csy2, CRISPR-associated protein Csy2, Pseudomonas aeruginosa

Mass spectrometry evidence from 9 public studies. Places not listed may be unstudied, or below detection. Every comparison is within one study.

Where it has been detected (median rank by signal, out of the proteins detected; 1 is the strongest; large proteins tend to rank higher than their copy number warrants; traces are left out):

pellicle biofilm: rank 680 of 1800 (1 study)
cultured cells: rank 820 of 2600 (8 studies, middle half 630 to 970)

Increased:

Pseudomonas aeruginosa PA14 liquid cultures; 6 h vs 1 h of growth: 1.8× (n=4)
Pseudomonas aeruginosa PA14 liquid cultures; 10 h vs 1 h of growth: 1.6× (n=4)